H1-2 – Histone H1.2, Mus musculus [P15864] (entries 1 to 280 of 560)

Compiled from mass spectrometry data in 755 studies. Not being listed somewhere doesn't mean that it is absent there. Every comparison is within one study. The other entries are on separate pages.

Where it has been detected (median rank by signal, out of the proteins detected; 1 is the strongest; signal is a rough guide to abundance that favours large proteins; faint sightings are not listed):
- B cells [rank 2 of 4700 (2 studies, 2 to 3)]
- splenic marginal zone B cells [rank 3 of 4900 (1 study)]
- marginal zone B cells [rank 3 of 4900 (1 study)]
- naive CD8+ T cells [rank 4 of 4700 (2 studies, 3 to 5)]
- bone marrow monocytes [rank 4 of 4100 (1 study)]
- IMG microglial cells [rank 6 of 7700 (2 studies, 5 to 7)]
- spermatocytes [rank 6 of 7000 (1 study)]
- mast cells [rank 6 of 6600 (1 study)]
- splenic red pulp macrophages [rank 6 of 6400 (1 study)]
- peritoneal macrophages [rank 7 of 6800 (1 study)]
- kidney abscess (Mus musculus with Staphylococcus aureus) [rank 4 of 2100 (1 study)]
- cultured microglia [rank 8 of 7000 (1 study)]
- splenic CD4+ T cells [rank 4 of 1700 (1 study)]
- spinal cord macrophages [rank 9 of 8400 (1 study)]
- neural retina [rank 8 of 6200 (2 studies, 7 to 9)]
- liver-recruited macrophages [rank 7 of 4600 (1 study)]
- abscess interface (Mus musculus with Staphylococcus aureus) [rank 5 of 2200 (1 study)]
- blood myeloid cells [rank 10 of 6000 (1 study)]
- cortical thymic epithelial cells [rank 7 of 2900 (1 study)]
- spleen B cells [rank 10 of 5900 (2 studies, 7 to 13)]
- bone marrow stromal cells [rank 4 of 800 (1 study)]
- preosteoclasts [rank 11 of 5600 (1 study)]
- intestinal epithelial cells [rank 13 of 7300 (1 study)]
- preMegE bone marrow progenitors [rank 10 of 4200 (1 study)]
- T-cell blasts [rank 10 of 4100 (1 study)]
- glomerular endothelial cells [rank 10 of 4000 (1 study)]
- pluripotent stem cells [rank 14 of 7000 (1 study)]
- gonadal white adipocytes [rank 15 of 7600 (1 study)]
- hematopoietic progenitor cells [rank 14 of 6600 (1 study)]
- blood basophils [rank 12 of 3700 (1 study)]
- peritoneal exudate cells [rank 14 of 4700 (1 study)]
- mesangial cells [rank 12 of 3500 (1 study)]
- kidney cortex [rank 9 of 1800 (1 study)]
- pancreatic cancer cells [rank 18 of 7100 (1 study)]
- small intestine [rank 17 of 6000 (2 studies, 14 to 20)]
- sublingual gland [rank 15 of 3900 (1 study)]
- Hoxb8 progenitor cells [rank 18 of 4800 (1 study)]
- bone marrow pro/pre-B cells [rank 17 of 4200 (1 study)]
- podocytes [rank 16 of 3500 (1 study)]
- Hoxb8-derived neutrophils [rank 17 of 3900 (1 study)]
- mIMCD-3 cells [rank 20 of 5100 (2 studies, 11 to 28)]
- rod photoreceptors [rank 9 of 1100 (1 study)]
- fetal liver HSPCs [rank 17 of 3800 (1 study)]
- Th2 cells [rank 25 of 7200 (2 studies, 17 to 33)]
- cortical cultures [rank 16 of 2700 (2 studies, 8 to 23)]
- microglia [rank 22 of 5600 (10 studies, middle half 7 to 87)]
- pre-B cells [rank 17 of 3100 (1 study)]
- glomerulus [rank 20 of 4200 (5 studies, 2 to 360)]
- T cells [rank 22 of 5100 (4 studies, 4 to 87)]
- intestinal organoids [rank 21 of 4600 (3 studies, 13 to 120)]
- cerebral microvessels [rank 15 of 2300 (1 study)]
- blood progenitor cells [rank 30 of 8300 (1 study)]
- MutuDC cells [rank 27 of 6400 (1 study)]
- RAW264.7 cells (Mus musculus with Streptococcus suis) [rank 18 of 2800 (1 study)]
- cortical cultures (Mus musculus with Human alphaherpesvirus 1) [rank 22 of 4100 (1 study)]
- muscle stem cells [rank 26 of 5900 (2 studies, 11 to 42)]
- stomach [rank 31 of 7700 (3 studies, 8 to 190)]
- Y1 cells [rank 21 of 3400 (1 study)]
- bone marrow [rank 25 of 4400 (4 studies, 5 to 460)]
- heart endothelial cells [rank 11 of 820 (1 study)]
- MIN6 cells [rank 35 of 8300 (1 study)]
- RAW264.7 cells [rank 27 of 4900 (5 studies, 10 to 120)]
- bone marrow-derived dendritic cells (Mus musculus with Murine coronavirus) [rank 20 of 2600 (1 study)]
- lung endothelial cells [rank 12 of 900 (1 study)]
- bone marrow myeloid cells [rank 7 of 300 (1 study)]
- Pfa1 embryonic fibroblasts [rank 18 of 1900 (1 study)]
- tenocytes [rank 33 of 6200 (1 study)]
- hepatoma cells [rank 39 of 8600 (1 study)]
- preCFU-E bone marrow progenitors [rank 28 of 4400 (1 study)]
- Paneth cells [rank 33 of 4600 (1 study)]
- nucleus pulposus [rank 32 of 4300 (1 study)]
- AML cells [rank 37 of 5600 (1 study)]
- intestinal dendritic cells [rank 12 of 580 (1 study)]
- MC3T3 cells [rank 12 of 480 (1 study)]
- Paneth cells (Mus musculus with Salmonella enterica) [rank 37 of 4600 (1 study)]
- colonic mucus [rank 22 of 1500 (1 study)]
- E0771 cells [rank 44 of 6000 (1 study)]
- spleen [rank 48 of 6300 (12 studies, middle half 17 to 190)]
- skeletal muscle endothelial cells [rank 17 of 810 (1 study)]
- circle of Willis [rank 39 of 4000 (1 study)]
- cortical GFP-negative cells [rank 41 of 3900 (2 studies, 29 to 53)]
- osteoclasts [rank 40 of 3400 (1 study)]
- submandibular gland [rank 47 of 3900 (1 study)]
- cecum [rank 50 of 4200 (1 study)]
- bone marrow-derived macrophages (Mus musculus with Mycobacterium avium) [rank 37 of 2100 (1 study)]
- BMA3.1A7 cells [rank 61 of 5500 (1 study)]
- colon crypt stem cells [rank 34 of 1600 (1 study)]
- lung [rank 64 of 5400 (16 studies, middle half 15 to 290)]
- ovary [rank 72 of 6900 (2 studies, 44 to 100)]
- skin [rank 64 of 5100 (2 studies, 9 to 120)]
- CD8+ T cells [rank 70 of 6100 (14 studies, middle half 32 to 220)]
- lineage-negative bone marrow cells [rank 59 of 4000 (1 study)]
- muscle-tendon junction [rank 55 of 3400 (1 study)]
- adipose tissue [rank 76 of 6500 (1 study)]
- cortical projection neurons [rank 36 of 1400 (1 study)]
- brain endothelial cells [rank 54 of 3100 (7 studies, 8 to 480)]
- hippocampal neurons [rank 87 of 8000 (1 study)]
- large intestine [rank 84 of 7300 (1 study)]
- colon absorptive progenitor cells [rank 40 of 1600 (1 study)]
- natural killer cells [rank 67 of 4600 (2 studies, 17 to 120)]
- cytotoxic T cells [rank 81 of 6600 (5 studies, 18 to 110)]
- epididymal white adipose tissue [rank 69 of 4400 (3 studies, 46 to 420)]
- Ba/F3 cells [rank 70 of 4300 (2 studies, 45 to 96)]
- colon enterocytes [rank 42 of 1500 (1 study)]
- bone marrow-derived dendritic cells [rank 59 of 2900 (2 studies, 20 to 98)]
- BV-2 cells [rank 87 of 6000 (3 studies, 82 to 100)]
- neural stem cells [rank 67 of 3600 (4 studies, 20 to 150)]
- back skin [rank 70 of 3600 (1 study)]
- Hepa 1-6 cells [rank 100 of 7800 (1 study)]
- round spermatids [rank 94 of 6100 (2 studies, 41 to 150)]
- hematopoietic stem cells [rank 48 of 1500 (3 studies, 10 to 140)]
- tendon [rank 59 of 2300 (3 studies, 23 to 180)]
- colon secretory progenitor cells [rank 42 of 1100 (1 study)]
- gastric epithelial cells [rank 83 of 4400 (1 study)]
- forepaw [rank 76 of 3500 (1 study)]
- liver endothelial cells [rank 83 of 4100 (1 study)]
- retina [rank 75 of 3000 (16 studies, middle half 37 to 280)]
- brainstem [rank 79 of 3300 (1 study)]
- mammary xenograft tumor (Homo sapiens with Mus musculus) [rank 120 of 8100 (1 study)]
- pancreatic islets [rank 110 of 5700 (6 studies, 5 to 3000)]
- Neuro-2a cells [rank 85 of 3500 (3 studies, 47 to 1700)]
- cerebellum [rank 98 of 4500 (8 studies, middle half 18 to 790)]
- CD4+ T cells [rank 120 of 6100 (9 studies, middle half 12 to 540)]
- cancer-associated fibroblasts [rank 110 of 5500 (1 study)]
- GT1-7 cells [rank 97 of 3700 (1 study)]
- EpH4 cells [rank 69 of 1800 (1 study)]
- spinal cord stem cell cultures [rank 120 of 4900 (1 study)]
- dendritic cells [rank 40 of 560 (1 study)]
- colon tuft cells [rank 49 of 830 (1 study)]
- testis [rank 120 of 5200 (7 studies, 19 to 1400)]
- subcutaneous white adipose tissue [rank 140 of 5900 (2 studies, 92 to 180)]
- lung adenocarcinoma cells [rank 130 of 5500 (1 study)]
- reprogrammed hepatocytes [rank 110 of 3800 (1 study)]
- spleen T cells [rank 100 of 3300 (1 study)]
- visceral adipose tissue [rank 140 of 6300 (2 studies, 38 to 240)]
- gonadal adipose tissue [rank 140 of 6400 (1 study)]
- myeloid-derived suppressor cells [rank 34 of 340 (1 study)]
- embryonic stem cells [rank 130 of 4900 (25 studies, middle half 52 to 280)]
- bEnd.3 cells [rank 140 of 5300 (2 studies, 98 to 190)]
- J774A.1 cells [rank 150 of 5900 (1 study)]
- bone marrow-derived macrophages [rank 120 of 3600 (11 studies, middle half 48 to 610)]
- brown adipose tissue [rank 120 of 3300 (7 studies, 70 to 310)]
- embryonic fibroblasts [rank 140 of 4700 (23 studies, middle half 62 to 2000)]
- alveolar type 2 cells [rank 130 of 3700 (1 study)]
- intestinal crypts [rank 140 of 4100 (1 study)]
- lung neutrophils [rank 140 of 4000 (2 studies, 44 to 240)]
- 3T3-L1 adipocytes [rank 120 of 3000 (1 study)]
- immortalized bone marrow-derived macrophages [rank 150 of 4400 (5 studies, 10 to 1800)]
- saliva [rank 120 of 2700 (1 study)]
- spinal cord [rank 140 of 3300 (5 studies, 73 to 1100)]
- induced regulatory T cells [rank 150 of 3800 (1 study)]
- tail tendon [rank 120 of 2300 (1 study)]
- seminal vesicle [rank 58 of 560 (1 study)]
- right atrium [rank 180 of 5500 (1 study)]
- CGR8 cells [rank 190 of 6000 (1 study)]
- embryonic cerebral cortex [rank 200 of 6200 (2 studies, 34 to 360)]
- leukemia stem cells [rank 200 of 6100 (2 studies, 19 to 380)]
- fibroblasts [rank 180 of 4800 (1 study)]
- blastocyst [rank 170 of 4200 (5 studies, 72 to 400)]
- immortalized macrophages [rank 160 of 3400 (2 studies, 130 to 190)]
- RIL-175 cells [rank 120 of 1900 (1 study)]
- NIH-3T3 cells [rank 190 of 4600 (6 studies, 24 to 1000)]
- dorsal root ganglion macrophages [rank 120 of 1900 (1 study)]
- left ventricle [rank 200 of 4800 (5 studies, 95 to 1100)]
- motor cortex [rank 140 of 2100 (1 study)]
- colon (Mus musculus with Citrobacter rodentium) [rank 210 of 4700 (1 study)]
- peritoneal mast cells [rank 210 of 4700 (1 study)]
- jejunum [rank 230 of 5400 (3 studies, 33 to 3800)]
- left atrium [rank 230 of 5500 (1 study)]
- cortical neurons (Mus musculus with West Nile virus) [rank 220 of 4800 (1 study)]
- small cell lung cancer cells [rank 240 of 5700 (1 study)]
- superior mesenteric artery [rank 160 of 2400 (1 study)]
- MEF cells [rank 230 of 5100 (1 study)]
- neural progenitor cells [rank 160 of 2400 (3 studies, 70 to 290)]
- aorta [rank 190 of 3100 (2 studies, 46 to 330)]
- right ventricle [rank 240 of 5000 (2 studies, 220 to 250)]
- bronchoalveolar lavage fluid [rank 110 of 1100 (1 study)]
- cultured hippocampal neurons [rank 230 of 4400 (1 study)]
- PMJ2-R cells [rank 66 of 370 (1 study)]
- hypothalamus [rank 270 of 6300 (5 studies, 130 to 420)]
- colon [rank 220 of 3400 (11 studies, middle half 56 to 300)]
- thymus [rank 320 of 7800 (3 studies, 20 to 2400)]
- pulmonary artery smooth muscle cells [rank 170 of 2200 (1 study)]
- Purkinje cells [rank 190 of 2600 (1 study)]
- thoracic aorta [rank 250 of 4400 (2 studies, 150 to 350)]
- subcutaneous adipose tissue [rank 310 of 6200 (2 studies, 45 to 580)]
- cerebral cortex [rank 240 of 3600 (9 studies, middle half 170 to 1500)]
- cone photoreceptors [rank 140 of 1100 (1 study)]
- kidney tubules [rank 320 of 6100 (2 studies, 280 to 370)]
- intestine [rank 330 of 6000 (4 studies, 4 to 1100)]
- LM3 cells [rank 320 of 5800 (1 study)]
- iKras PDAC cells [rank 310 of 5100 (1 study)]
- KP-1 cells [rank 260 of 3600 (1 study)]
- heart left ventricle [rank 290 of 4600 (4 studies, 75 to 1400)]
- kidney [rank 330 of 5400 (20 studies, middle half 100 to 670)]
- flexor digitorum brevis muscle [rank 180 of 1700 (1 study)]
- Pfa1 cells [rank 290 of 4100 (1 study)]
- Th17 cells [rank 310 of 4600 (2 studies, 85 to 530)]
- granulosa cells [rank 260 of 3200 (1 study)]
- colon epithelial cells [rank 320 of 4700 (5 studies, 14 to 800)]
- pancreas [rank 420 of 7400 (2 studies, 120 to 720)]
- olfactory bulb [rank 290 of 3600 (1 study)]
- skeletal muscle [rank 280 of 3200 (15 studies, middle half 180 to 400)]
- kidney (Mus musculus with Mouse kidney parvovirus) [rank 220 of 2100 (1 study)]
- prostate [rank 270 of 3100 (2 studies, 33 to 520)]
- muscle satellite cells [rank 260 of 2700 (1 study)]
- LSK hematopoietic stem and progenitor cells [rank 200 of 1500 (1 study)]
- ileum [rank 310 of 3600 (2 studies, 200 to 430)]
- activated T cells [rank 250 of 2300 (1 study)]
- retinal progenitor cells [rank 370 of 4700 (1 study)]
- pancreatic epithelial cells [rank 400 of 5400 (1 study)]
- skeletal muscle fibers [rank 220 of 1700 (2 studies, 72 to 370)]
- embryo head [rank 470 of 7400 (1 study)]
- heart [rank 330 of 3400 (32 studies, middle half 240 to 420)]
- mixed forebrain culture [rank 340 of 3300 (1 study)]
- astrocytes [rank 480 of 6800 (2 studies, 110 to 850)]
- gastruloids [rank 420 of 5000 (1 study)]
- spermatogonia [rank 460 of 5900 (2 studies, 32 to 890)]
- tibialis anterior muscle [rank 260 of 1900 (3 studies, 93 to 890)]
- proximal colon [rank 460 of 5900 (1 study)]
- distal colon [rank 460 of 6000 (1 study)]
- soleus muscle [rank 310 of 2500 (8 studies, middle half 220 to 500)]
- lung tumor [rank 470 of 5500 (1 study)]
- macrophages [rank 470 of 5500 (2 studies, 15 to 930)]
- ileum (Mus musculus with Schistosoma mansoni) [rank 210 of 1100 (1 study)]
- cortical neurons [rank 470 of 5200 (8 studies, middle half 190 to 840)]
- cardiac outflow tract [rank 530 of 6200 (1 study)]
- triceps brachii muscle [rank 310 of 2000 (1 study)]
- alveolar macrophages [rank 450 of 4000 (1 study)]
- KPK cells [rank 430 of 3700 (1 study)]
- extensor digitorum longus muscle [rank 290 of 1600 (1 study)]
- B16-F10 cells [rank 620 of 7400 (1 study)]
- liver sinusoidal endothelial cells [rank 580 of 6500 (1 study)]
- colon epithelium (Mus musculus with Citrobacter rodentium) [rank 600 of 6300 (1 study)]
- morula [rank 440 of 3500 (2 studies, 330 to 560)]
- muscle [rank 380 of 2200 (2 studies, 190 to 570)]
- C2C12 cells [rank 640 of 6100 (2 studies, 11 to 1300)]
- hepatocytes [rank 470 of 3300 (5 studies, 150 to 2700)]
- gastrocnemius muscle [rank 440 of 2700 (5 studies, 150 to 960)]
- feces [rank 260 of 990 (1 study)]
- periodontal ligament [rank 190 of 500 (1 study)]
- quadriceps muscle [rank 480 of 3100 (3 studies, 460 to 790)]
- liver [rank 580 of 4500 (68 studies, middle half 290 to 1200)]
- γδT17 cells [rank 700 of 6100 (1 study)]
- head [rank 690 of 5800 (1 study)]
- primary neurons [rank 880 of 9200 (1 study)]
- Hoxb8-FL cells [rank 530 of 2600 (1 study)]
- cardiomyocytes [rank 450 of 1800 (3 studies, 330 to 800)]
- lymph node T cells [rank 910 of 7000 (1 study)]
- activated splenocytes [rank 780 of 5000 (1 study)]
- embryo [rank 830 of 5700 (1 study)]
- amniotic fluid [rank 270 of 530 (1 study)]
- heart infarct border zone [rank 640 of 2900 (1 study)]
- ML-1 cells [rank 1000 of 7000 (1 study)]
- frontal cortex [rank 810 of 4200 (1 study)]
- bone marrow neutrophils [rank 790 of 4000 (3 studies, 3 to 2000)]
- forebrain [rank 880 of 4700 (2 studies, 770 to 990)]
- spinal cord neural stem cells [rank 970 of 5400 (1 study)]
- brain [rank 1000 of 5800 (28 studies, middle half 400 to 1800)]
- MPC3 cells [rank 670 of 2500 (1 study)]
- kidney medullary cells [rank 870 of 4200 (1 study)]
- striatum [rank 940 of 4700 (7 studies, 68 to 4000)]
- Hoxb8-derived macrophages [rank 1100 of 5100 (2 studies, 21 to 2100)]
- hippocampus [rank 960 of 4000 (26 studies, middle half 570 to 1900)]
- primary myoblasts [rank 1100 of 5000 (2 studies, 19 to 2100)]
- calvarial osteoblasts [rank 1100 of 4800 (1 study)]
- cortico-hippocampal neurons [rank 1000 of 3800 (1 study)]
- reticulocytes [rank 720 of 1900 (1 study)]
- neocortex [rank 1300 of 5100 (1 study)]
- naive CD4+ T cells [rank 990 of 3100 (3 studies, 3 to 1400)]
- synovial fluid [rank 790 of 2000 (1 study)]
- small intestine epithelium [rank 1200 of 4200 (2 studies, 100 to 2300)]
- lymph node fibroblastic reticular cells [rank 960 of 2800 (1 study)]
- sperm [rank 1100 of 3800 (2 studies, 720 to 1500)]
- LLC cells [rank 1400 of 5500 (1 study)]
- CLU177 cells [rank 1200 of 4100 (1 study)]
- pancreatic ductal adenocarcinoma xenograft (Homo sapiens with Mus musculus) [rank 1000 of 2800 (1 study)]
- cochlea [rank 680 of 1300 (1 study)]
- cecal contents (microbial community with Mus musculus) [rank 810 of 1800 (1 study)]
- intestinal smooth muscle [rank 610 of 960 (1 study)]